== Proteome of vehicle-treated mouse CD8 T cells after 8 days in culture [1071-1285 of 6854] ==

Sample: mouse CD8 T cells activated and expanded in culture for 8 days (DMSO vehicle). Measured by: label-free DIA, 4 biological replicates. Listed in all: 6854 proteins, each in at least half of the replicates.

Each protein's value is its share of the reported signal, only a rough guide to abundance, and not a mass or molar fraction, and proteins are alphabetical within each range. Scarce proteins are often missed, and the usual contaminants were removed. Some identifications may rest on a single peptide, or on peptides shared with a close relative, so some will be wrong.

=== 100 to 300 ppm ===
Very long-chain specific acyl-CoA dehydrogenase, mitochondrial (Acadvl); Histone chaperone ASF1A (Asf1a/Asf1b); ATP synthase F(0) complex subunit k, mitochondrial (Atp5mk); Ribosome biogenesis protein BOP1 (Bop1); Calpain-2 catalytic subunit (Capn2); MICOS complex subunit Mic19 (Chchd3); Copine-3 (Cpne3); Cystatin-F (Cst7); Dolichyl-diphosphooligosaccharide--protein glycosyltransferase subunit DAD1 (Dad1); DnaJ homolog subfamily C member 7 (Dnajc7); Glutamine amidotransferase-like class 1 domain-containing protein 3, mitochondrial (Gatd3); Inner centromere protein (Incenp); Inositol-3-phosphate synthase 1 (Isyna1); La-related protein 1 (Larp1); Lysosomal alpha-mannosidase (Man2b1); S-methyl-5'-thioadenosine phosphorylase (Mtap); Mitochondrial carrier homolog 1 (Mtch1); Myeloid-derived growth factor (Mydgf); Nicastrin (Ncstn); NADH dehydrogenase [ubiquinone] 1 alpha subcomplex subunit 10, mitochondrial (Ndufa10); Obg-like ATPase 1 (Ola1); Phosphofurin acidic cluster sorting protein 1 (Pacs1); p21-activated protein kinase-interacting protein 1 (Pak1ip1).
Serine/threonine-protein kinase PAK 3 (Pak3/Pak2); PEST proteolytic signal-containing nuclear protein (Pcnp); Programmed cell death protein 6 (Pdcd6); Pescadillo homolog (Pes1); Phosphoribosylformylglycinamidine synthase (Pfas); DNA-directed RNA polymerase II subunit RPB2 (Polr2b); Glycogen phosphorylase, brain form (Pygb/Pygl); Ras-related protein Rab-8B (Rab8b); Ras association domain-containing protein 2 (Rassf2); Replication protein A 14 kDa subunit (Rpa3); Voltage-gated monoatomic cation channel TMEM109 (Tmem109); Transmembrane protein 33 (Tmem33); Transmembrane protein 43 (Tmem43); Nucleoprotein TPR (Tpr); Ubiquitin-conjugating enzyme E2 Z (Ube2z); Zyxin (Zyx).

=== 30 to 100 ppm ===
Acyl-CoA dehydrogenase family member 11 (Acad11); Long-chain-fatty-acid--CoA ligase 1 (Acsl1/Acsl5); Actin, alpha cardiac muscle 1 (Actc1); ADP-dependent glucokinase (Adpgk); Aminoacyl tRNA synthase complex-interacting multifunctional protein 1 (Aimp1); 1,5-anhydro-D-fructose reductase (Akr1e2); Aldehyde dehydrogenase, mitochondrial (Aldh2); Annexin A7 (Anxa7).
AP-2 complex subunit mu (Ap2m1); Acylamino-acid-releasing enzyme (Apeh); DNA dC->dU-editing enzyme APOBEC-3 (Apobec3); Coatomer subunit delta (Arcn1); ADP-ribosylation factor 6 (Arf6); V-type proton ATPase subunit B, brain isoform (Atp6v1b2); Ataxin-2-like protein (Atxn2l); B-cell receptor-associated protein 31 (Bcap31).
Apoptosis regulator Bcl-2 (Bcl2); Caspase-6 (Casp6); Cell division cycle and apoptosis regulator protein 1 (Ccar1); CD44 antigen (Cd44); Coiled-coil-helix-coiled-coil-helix domain-containing protein 2 (Chchd2); Calcium homeostasis endoplasmic reticulum protein (Cherp); Chromatin target of PRMT1 protein (Chtop); 2',3'-cyclic-nucleotide 3'-phosphodiesterase (Cnp).
Coatomer subunit beta (Copb1); Coatomer subunit gamma-1 (Copg1); Coronin-1C (Coro1c); Coronin-2A (Coro2a); Coronin-7 (Coro7); Cytochrome c oxidase subunit 7C, mitochondrial (Cox7c); Copine-2 (Cpne2/Cpne3); Cyclic AMP-responsive element-binding protein 1 (Creb1).
Casein kinase II subunit beta (Csnk2b); Cleavage stimulation factor subunit 2 (Cstf2); Cathepsin S (Ctss); Dynactin subunit 2 (Dctn2); ATP-dependent RNA helicase DDX18 (Ddx18); ATP-dependent RNA helicase DDX19A (Ddx19a); ATP-dependent RNA helicase DDX3Y (Ddx3y/Ddx3x); 2,4-dienoyl-CoA reductase [(3E)-enoyl-CoA-producing], mitochondrial (Decr1).
D-glutamate cyclase, mitochondrial (Dglucy); 7-dehydrocholesterol reductase (Dhcr7); 3-beta-hydroxysteroid-Delta(8),Delta(7)-isomerase (Ebp); Enoyl-CoA hydratase, mitochondrial (Echs1); EF-hand domain-containing protein D2 (Efhd2); ER membrane protein complex subunit 1 (Emc1); ER membrane protein complex subunit 8 (Emc8); Emerin (Emd).
Pre-mRNA 3'-end-processing factor FIP1 (Fip1l1); Peptidyl-prolyl cis-trans isomerase FKBP5 (Fkbp5); Formin-binding protein 1 (Fnbp1); Forkhead box protein P1 (Foxp1); Transcriptional repressor p66-beta (Gatad2b); Stalled ribosome sensor GCN1 (Gcn1); GTPase IMAP family member 5 (Gimap5/Gimap3); GMP synthase [glutamine-hydrolyzing] (Gmps).
Guanine nucleotide-binding protein G(s) subunit alpha isoforms XLas (Gnas); Beta-adrenergic receptor kinase 1 (Grk2); Gelsolin (Gsn); Eukaryotic peptide chain release factor GTP-binding subunit ERF3A (Gspt1); Adenosine 5'-monophosphoramidase HINT2 (Hint2); Heterogeneous nuclear ribonucleoprotein H2 (Hnrnph2); Heat shock 70 kDa protein 14 (Hspa14); Heat shock 70 kDa protein 4L (Hspa4l/Hspa4/Hsph1).
Isopentenyl-diphosphate Delta-isomerase 1 (Idi1); Cation-independent mannose-6-phosphate receptor (Igf2r); DNA-binding protein Ikaros (Ikzf1); Interleukin enhancer-binding factor 3 (Ilf3); U3 small nucleolar ribonucleoprotein protein IMP4 (Imp4); Immunity-related GTPase family M protein 1 (Irgm1); Integrin beta-1 (Itgb1); Integrin beta-7 (Itgb7).
Jupiter microtubule associated homolog 1 (Jpt1); KH domain-containing, RNA-binding, signal transduction-associated protein 1 (Khdrbs1); Kinesin-like protein KIF22 (Kif22); Mast/stem cell growth factor receptor Kit (Kit/Mapk1/Mapk3); Importin subunit alpha-4 (Kpna3); Lysosome-associated membrane glycoprotein 1 (Lamp1); Lysosome-associated membrane glycoprotein 2 (Lamp2); Leucine--tRNA ligase, cytoplasmic (Lars1).
Lymphocyte cytosolic protein 2 (Lcp2); Vesicular integral-membrane protein VIP36 (Lman2); U6 snRNA-associated Sm-like protein LSm8 (Lsm8); Cell growth-regulating nucleolar protein (Lyar); Muscleblind-like protein 1 (Mbnl1); Large ribosomal subunit protein uL15m (Mrpl15); Large ribosomal subunit protein bL21m (Mrpl21); Small ribosomal subunit protein mS34 (Mrps34).
DNA mismatch repair protein Msh2 (Msh2); Exosome RNA helicase MTR4 (Mtrex); Unconventional myosin-If (Myo1f); Asparagine--tRNA ligase, cytoplasmic (Nars1); NAD(P)H-hydrate epimerase (Naxe); Condensin complex subunit 1 (Ncapd2); NADH dehydrogenase [ubiquinone] 1 alpha subcomplex subunit 6 (Ndufa6); NADH dehydrogenase [ubiquinone] 1 beta subcomplex subunit 9 (Ndufb9).
NPC intracellular cholesterol transporter 1 (Npc1); Histone-lysine N-methyltransferase NSD3 (Nsd3); Nuclear migration protein nudC (Nudc); Nucleoporin NUP35 (Nup35); Nuclear pore complex protein Nup50 (Nup50); Nuclear pore complex protein Nup98-Nup96 (Nup98); Nuclear valosin-containing protein-like (Nvl); OCIA domain-containing protein 1 (Ociad1).
Oligosaccharyltransferase complex subunit OSTC (Ostc); T-cell receptor beta-2 chain C region (P01851); Platelet-activating factor acetylhydrolase IB subunit alpha2 (Pafah1b2); Serine/threonine-protein kinase PAK 2 (Pak2); Protein PBDC1 (Pbdc1); Pyruvate carboxylase, mitochondrial (Pc); Phosphoacetylglucosamine mutase (Pgm3); Membrane-associated progesterone receptor component 2 (Pgrmc2).
PHD finger-like domain-containing protein 5A (Phf5a); GPI-anchor transamidase component PIGS (Pigs); Plectin (Plec); Pinin (Pnn); Purine nucleoside phosphorylase (Pnp); DNA-directed RNA polymerases I, II, and III subunit RPABC1 (Polr2e); Serine/threonine-protein phosphatase PP1-beta catalytic subunit (Ppp1cb); Polyglutamine-binding protein 1 (Pqbp1).
26S proteasome non-ATPase regulatory subunit 1 (Psmd1); 26S proteasome non-ATPase regulatory subunit 2 (Psmd2); 26S proteasome non-ATPase regulatory subunit 6 (Psmd6); 26S proteasome non-ATPase regulatory subunit 7 (Psmd7); 26S proteasome non-ATPase regulatory subunit 8 (Psmd8); Phosphoserine phosphatase (Psph); Small ribosomal subunit protein mS39 (Ptcd3); Tyrosine-protein phosphatase non-receptor type 2 (Ptpn2).
Ras-related protein Rab-14 (Rab14); Ribonucleoprotein PTB-binding 1 (Raver1); Protein RER1 (Rer1); Ribosomal protein eL22-like 1 (Rpl22l1); Regulation of nuclear pre-mRNA domain-containing protein 1B (Rprd1b); Ribosomal protein S6 kinase alpha-1 (Rps6ka1/Rps6ka3); RRP12-like protein (Rrp12); Ribosome biogenesis regulatory protein homolog (Rrs1).
Ras suppressor protein 1 (Rsu1); Sorting and assembly machinery component 50 homolog (Samm50); Lysosome membrane protein 2 (Scarb2); SEC23-interacting protein (Sec23ip); Splicing factor 3A subunit 2 (Sf3a2); Superkiller complex protein 8 (Skic8); Tricarboxylate transport protein, mitochondrial (Slc25a1); Mitochondrial carnitine/acylcarnitine carrier protein (Slc25a20).
Sorting nexin-2 (Snx2); Sorting nexin-3 (Snx3); Serine/arginine-rich splicing factor 9 (Srsf9); Signal transducer and activator of transcription 4 (Stat4); Serine-threonine kinase receptor-associated protein (Strap); Succinate--CoA ligase [GDP-forming] subunit beta, mitochondrial (Suclg2); Protein SGT1 homolog (Sugt1); Transcription elongation factor SPT5 (Supt5h).
Transforming acidic coiled-coil-containing protein 3 (Tacc3); Carabin (Tbc1d10c); Treacle protein (Tcof1); Testin (Tes); Mitochondrial import inner membrane translocase subunit Tim13 (Timm13); Transmembrane protein 14C (Tmem14c); Dolichyl-diphosphooligosaccharide--protein glycosyltransferase subunit TMEM258 (Tmem258); Mitochondrial import receptor subunit TOM34 (Tomm34).
Transformer-2 protein homolog alpha (Tra2a); Twinfilin-1 (Twf1/Twf2); Thioredoxin domain-containing protein 17 (Txndc17); SUMO-activating enzyme subunit 2 (Uba2); Ubiquilin-1 (Ubqln1); Ubiquitin carboxyl-terminal hydrolase isozyme L3 (Uchl3); Ubiquitin recognition factor in ER-associated degradation protein 1 (Ufd1); Ubiquitin carboxyl-terminal hydrolase 7 (Usp7).
U3 small nucleolar RNA-associated protein 18 homolog (Utp18); Proto-oncogene vav (Vav1); Vacuolar protein sorting-associated protein 26A (Vps26a); Actin nucleation-promoting factor WAS (Was); WD repeat and HMG-box DNA-binding protein 1 (Wdhd1); WD repeat-containing protein 18 (Wdr18); WD repeat-containing protein 43 (Wdr43); Zinc finger CCCH-type antiviral protein 1 (Zc3hav1).